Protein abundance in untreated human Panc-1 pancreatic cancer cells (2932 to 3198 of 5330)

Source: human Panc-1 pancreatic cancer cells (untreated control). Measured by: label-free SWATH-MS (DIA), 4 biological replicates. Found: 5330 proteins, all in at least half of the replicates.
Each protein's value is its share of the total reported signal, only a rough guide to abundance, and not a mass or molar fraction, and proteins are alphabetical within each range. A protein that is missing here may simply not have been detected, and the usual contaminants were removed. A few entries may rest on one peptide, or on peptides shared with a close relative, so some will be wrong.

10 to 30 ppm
Mth938 domain-containing protein (AAMDC); ATP-binding cassette sub-family C member 5 (ABCC5); BRISC complex subunit Abraxas 2 (ABRAXAS2); Golgi resident protein GCP60 (ACBD3); Adenosine deaminase (ADA); Acireductone dioxygenase (ADI1); ADP-dependent glucokinase (ADPGK); Ferroptosis suppressor protein 1 (AIFM2); Adenylate kinase 4, mitochondrial (AK4); A-kinase anchor protein 13 (AKAP13); Chitobiosyldiphosphodolichol beta-mannosyltransferase (ALG1); Alpha-1,3/1,6-mannosyltransferase ALG2 (ALG2); N-acetylglucosamine-6-phosphate deacetylase (AMDHD2); Anaphase-promoting complex subunit 10 (ANAPC10); Anoctamin-10 (ANO10); Anoctamin-6 (ANO6); ADP-ribosylation factor 5 (ARF5); Arginine and glutamate-rich protein 1 (ARGLU1); Rho GTPase-activating protein 29 (ARHGAP29); Armadillo repeat-containing protein 1 (ARMC1); LisH domain-containing protein ARMC9 (ARMC9); Damage-control phosphatase ARMT1 (ARMT1); Cyclic AMP-dependent transcription factor ATF-2 (ATF2); Atlastin-2 (ATL2); Lipid droplet-regulating VLDL assembly factor AUP1 (AUP1).
BRISC and BRCA1-A complex member 2 (BABAM2); Apoptosis regulator BAX (BAX); Branched-chain alpha-ketoacid dehydrogenase kinase (BCKDK); D-beta-hydroxybutyrate dehydrogenase, mitochondrial (BDH1); Biogenesis of lysosome-related organelles complex 1 subunit 5 (BLOC1S5); Vesicle transport protein SEC20 (BNIP1); BUD13 homolog (BUD13); Calcium/calmodulin-dependent protein kinase type II subunit gamma (CAMK2G); Soluble calcium-activated nucleotidase 1 (CANT1); Coiled-coil domain-containing protein 134 (CCDC134); Mitochondrial potassium channel (CCDC51); CCN family member 1 (CCN1); CD109 antigen (CD109); Translation initiation factor eIF2 assembly protein (CDC123); Cell division cycle protein 27 homolog (CDC27); Cyclin-dependent kinase 5 (CDK5); Threonylcarbamoyladenosine tRNA methylthiotransferase (CDKAL1); CGG triplet repeat-binding protein 1 (CGGBP1); Cingulin-like protein 1 (CGNL1); Serine/threonine-protein kinase Chk1 (CHEK1); Protein Churchill (CHURC1); Cold-inducible RNA-binding protein (CIRBP); Cyclin-dependent kinases regulatory subunit 2 (CKS2); N-acylneuraminate cytidylyltransferase (CMAS); COX assembly mitochondrial protein 2 homolog (CMC2).
Protein CMSS1 (CMSS1); Cytochrome c oxidase assembly factor 3 homolog, mitochondrial (COA3); Coilin (COIL); COP9 signalosome complex subunit 7b (COPS7B); Carnitine O-palmitoyltransferase 2, mitochondrial (CPT2); Crooked neck-like protein 1 (CRNKL1); CWF19-like protein 1 (CWF19L1); Cytohesin-3 (CYTH3); Diacylglycerol lipase-beta (DAGLB); Deoxycytidine kinase (DCK); DNA damage-binding protein 2 (DDB2); ATP-dependent RNA helicase DHX29 (DHX29); Putative pre-mRNA-splicing factor ATP-dependent RNA helicase DHX32 (DHX32); Disks large homolog 1 (DLG1); Dipeptidyl peptidase 9 (DPP9); ER membrane protein complex subunit 4 (EMC4); Endoplasmic reticulum membrane protein complex subunit 7 (EMC7); Endoplasmic reticulum aminopeptidase 1 (ERAP1); Exocyst complex component 4 (EXOC4); Exosome complex component 10 (EXOSC10); Exosome complex component RRP40 (EXOSC3); Exosome complex component RRP41 (EXOSC4); Exosome complex component RRP43 (EXOSC8); Oxaloacetate tautomerase FAHD2A, mitochondrial (FAHD2A); Constitutive coactivator of PPAR-gamma-like protein 1 (FAM120A).
Adrenodoxin, mitochondrial (FDX1); Peptidyl-prolyl cis-trans isomerase FKBP5 (FKBP5); FLYWCH family member 2 (FLYWCH2); Fragile X messenger ribonucleoprotein 1 (FMR1); Protein FRG1 (FRG1); Large ribosomal subunit protein mL64 (GADD45GIP1); N-acetylgalactosamine-6-sulfatase (GALNS); Gem-associated protein 4 (GEMIN4); Glomulin (GLMN); Golgin subfamily A member 4 (GOLGA4); Gephyrin (GPHN); General transcription factor IIF subunit 2 (GTF2F2); Histone H3.2 (H3C15); HIG1 domain family member 1A, mitochondrial (HIGD1A); (3R)-3-hydroxyacyl-CoA dehydrogenase (HSD17B8); Iron-sulfur cluster assembly factor IBA57, mitochondrial (IBA57); NF-kappa-B essential modulator (IKBKG); 2-hydroxyacyl-CoA lyase 2 (ILVBL); E3 ubiquitin-protein ligase Itchy homolog (ITCH); Protein IWS1 homolog (IWS1); Tyrosine-protein kinase JAK1 (JAK1); Lysine-specific demethylase 2A (KDM2A); GTPase KRas (KRAS); L-2-hydroxyglutarate dehydrogenase, mitochondrial (L2HGDH); La-related protein 7 (LARP7).
Leucine carboxyl methyltransferase 1 (LCMT1); RNA polymerase-associated protein LEO1 (LEO1); DNA ligase 3 (LIG3); LIM and cysteine-rich domains protein 1 (LMCD1); Leucyl-cystinyl aminopeptidase (LNPEP); Lipopolysaccharide-responsive and beige-like anchor protein (LRBA); Microtubule-associated protein 1 light chain 3 beta 2 (MAP1LC3B2); Microtubule-associated protein 1S (MAP1S); Microtubule-associated protein 2 (MAP2); Dual specificity mitogen-activated protein kinase kinase 6 (MAP2K6); E3 ubiquitin-protein ligase MARCHF5 (MARCHF5); Myelin basic protein (MBP); Methylcrotonoyl-CoA carboxylase subunit alpha, mitochondrial (MCCC1); Mediator of RNA polymerase II transcription subunit 20 (MED20); Protein MEMO1 (MEMO1); LRP chaperone MESD (MESD); tRNA (guanine-N(7)-)-methyltransferase (METTL1); Calcium uptake protein 1, mitochondrial (MICU1); Protein MON2 homolog (MON2); Large ribosomal subunit protein bL28m (MRPL28); Small ribosomal subunit protein mS26 (MRPS26); Mitochondrial peptide methionine sulfoxide reductase (MSRA); Translation initiation factor IF-2, mitochondrial (MTIF2); Mevalonate kinase (MVK); Myelin expression factor 2 (MYEF2).
Unconventional myosin-Ie (MYO1E); NADH dehydrogenase [ubiquinone] 1 alpha subcomplex assembly factor 4 (NDUFAF4); NADH dehydrogenase [ubiquinone] 1 beta subcomplex subunit 8, mitochondrial (NDUFB8); Negative elongation factor B (NELFB); Negative elongation factor E (NELFE); Ribosome quality control complex subunit NEMF (NEMF); NIF3-like protein 1 (NIF3L1); Magnesium transporter NIPA1 (NIPA1); Ribosome biogenesis protein NOP53 (NOP53); Neuroplastin (NPTN); Oxidized purine nucleoside triphosphate hydrolase (NUDT1); Uridine diphosphate glucose pyrophosphatase NUDT14 (NUDT14); Numb-like protein (NUMBL); Nucleoporin p54 (NUP54); Nucleolar and spindle-associated protein 1 (NUSAP1); Inositol polyphosphate 5-phosphatase OCRL (OCRL); Oxysterol-binding protein-related protein 2 (OSBPL2); p21-activated protein kinase-interacting protein 1 (PAK1IP1); Palladin (PALLD); Mitochondrial import inner membrane translocase subunit TIM16 (PAM16); Propionyl-CoA carboxylase beta chain, mitochondrial (PCCB); Retinal rod rhodopsin-sensitive cGMP 3',5'-cyclic phosphodiesterase subunit delta (PDE6D); Protein pelota homolog (PELO); Peroxisomal membrane protein PEX14 (PEX14); PHD and RING finger domain-containing protein 1 (PHRF1).
Phosphatidylinositol 4-kinase type 2-alpha (PI4K2A); GPI-anchor transamidase (PIGK); Type 2 phosphatidylinositol 4,5-bisphosphate 4-phosphatase (PIP4P2); Membrane-associated tyrosine- and threonine-specific cdc2-inhibitory kinase (PKMYT1); Serine/threonine-protein kinase PLK1 (PLK1); Pyridoxal phosphate homeostasis protein (PLPBP); Pleiotropic regulator 1 (PLRG1); DNA-directed RNA polymerases I, II, and III subunit RPABC3 (POLR2H); Suppressor of SWI4 1 homolog (PPAN); Peptidyl-prolyl cis-trans isomerase E (PPIE); Peptidyl-prolyl cis-trans isomerase G (PPIG); Peptidyl-prolyl cis-trans isomerase-like 4 (PPIL4); Phostensin (PPP1R18); Serine/threonine-protein phosphatase 2A 56 kDa regulatory subunit epsilon isoform (PPP2R5E); Serine/threonine-protein phosphatase 2B catalytic subunit beta isoform (PPP3CB); Lysosomal Pro-X carboxypeptidase (PRCP); Protein kinase C iota type (PRKCI); Prostaglandin reductase 3 (PTGR3); Inactive tyrosine-protein kinase 7 (PTK7); Pumilio homolog 1 (PUM1); Rab9 effector protein with kelch motifs (RABEPK); Geranylgeranyl transferase type-2 subunit alpha (RABGGTA); Geranylgeranyl transferase type-2 subunit beta (RABGGTB); mRNA export factor RAE1 (RAE1); RAF proto-oncogene serine/threonine-protein kinase (RAF1).
Ran guanine nucleotide release factor (RANGRF); RNA-binding protein 12B (RBM12B); Splicing factor 45 (RBM17); Pre-mRNA-splicing factor RBM22 (RBM22); RNA-binding protein 34 (RBM34); RNA-binding protein 4 (RBM4); E3 ubiquitin-protein ligase RBX1 (RBX1); Retinol dehydrogenase 13 (RDH13); Arginine-glutamic acid dipeptide repeats protein (RERE); Regulator of G-protein signaling 20 (RGS20); E3 ubiquitin-protein ligase RNF114 (RNF114); E3 ubiquitin-protein ligase BRE1A (RNF20); E3 ubiquitin-protein ligase RNF25 (RNF25); mRNA cap guanine-N(7) methyltransferase (RNMT); Replication protein A 32 kDa subunit (RPA2); Large ribosomal subunit protein eL37 (RPL37); Ribonuclease P protein subunit p14 (RPP14); Ribonuclease P protein subunit p40 (RPP40); Regulation of nuclear pre-mRNA domain-containing protein 1A (RPRD1A); Active regulator of SIRT1 (RPS19BP1); RNA polymerase-associated protein RTF1 homolog (RTF1); Protein strawberry notch homolog 1 (SBNO1); Lysosome membrane protein 2 (SCARB2); Protein SCO2 homolog, mitochondrial (SCO2); Leucine-rich repeat protein SHOC-2 (SHOC2).
Superkiller complex protein 2 (SKIC2); Solute carrier family 25 member 33 (SLC25A33); Sodium-coupled neutral amino acid symporter 2 (SLC38A2); Kanadaptin (SLC4A1AP); SWI/SNF-related matrix-associated actin-dependent regulator of chromatin subfamily A containing DEAD/H box 1 (SMARCAD1); SWI/SNF-related matrix-associated actin-dependent regulator of chromatin subfamily B member 1 (SMARCB1); U1 small nuclear ribonucleoprotein C (SNRPC); Sorting nexin-17 (SNX17); Sorting nexin-4 (SNX4); Sorting nexin-6 (SNX6); Sorting nexin-8 (SNX8); Sperm-associated antigen 1 (SPAG1); Protein spire homolog 1 (SPIRE1); SPRY domain-containing protein 7 (SPRYD7); Steroid receptor RNA activator 1 (SRA1); SRSF protein kinase 1 (SRPK1); RNA polymerase II subunit A C-terminal domain phosphatase SSU72 (SSU72); Signal transducing adapter molecule 2 (STAM2); STE20/SPS1-related proline-alanine-rich protein kinase (STK39); Striatin-interacting protein 1 (STRIP1); Symplekin (SYMPK); Nesprin-2 (SYNE2); F-box-like/WD repeat-containing protein TBL1XR1 (TBL1XR1); Testis-expressed protein 10 (TEX10); THO complex subunit 1 (THOC1).
THUMP domain-containing protein 1 (THUMPD1); Mitochondrial import inner membrane translocase subunit Tim21 (TIMM21); Complex I assembly factor TIMMDC1, mitochondrial (TIMMDC1); Transmembrane protein 177 (TMEM177); Transmembrane protein 214 (TMEM214); Transmembrane protein 41A (TMEM41A); Transmembrane protein 41B (TMEM41B); Thioredoxin-related transmembrane protein 4 (TMX4); DNA topoisomerase 2-beta (TOP2B); Torsin-1B (TOR1B); Triple functional domain protein (TRIO); Tetratricopeptide repeat protein 38 (TTC38); Tumor suppressor candidate 2 (TUSC2); Thioredoxin-like protein 4A (TXNL4A); Thioredoxin reductase 2, mitochondrial (TXNRD2); Ubiquitin-conjugating enzyme E2 H (UBE2H); (E3-independent) E2 ubiquitin-conjugating enzyme (UBE2O); Ubiquitin-protein ligase E3A (UBE3A); Ubiquitin domain-containing protein UBFD1 (UBFD1); Upstream-binding protein 1 (UBP1); UBX domain-containing protein 4 (UBXN4); UBX domain-containing protein 7 (UBXN7); Vesicle transport protein USE1 (USE1); Ubiquitin carboxyl-terminal hydrolase 24 (USP24); Ubiquitin carboxyl-terminal hydrolase 4 (USP4).
Vacuolar protein sorting-associated protein 11 homolog (VPS11); Vacuolar protein-sorting-associated protein 25 (VPS25); Vacuolar protein-sorting-associated protein 36 (VPS36); Vacuolar protein sorting-associated protein 53 homolog (VPS53); Serine/threonine-protein kinase VRK2 (VRK2); WASH complex subunit 3 (WASHC3); WW domain-binding protein 11 (WBP11); WD repeat and FYVE domain-containing protein 1 (WDFY1); tRNA (guanine-N(7)-)-methyltransferase non-catalytic subunit WDR4 (WDR4); WD repeat-containing protein 55 (WDR55); tRNA (34-2'-O)-methyltransferase regulator WDR6 (WDR6); WD repeat-containing protein 74 (WDR74); WD repeat-containing protein 75 (WDR75); WAS/WASL-interacting protein family member 2 (WIPF2); Zinc finger RNA-binding protein (ZFR); DBIRD complex subunit ZNF326 (ZNF326); Centromere/kinetochore protein zw10 homolog (ZW10).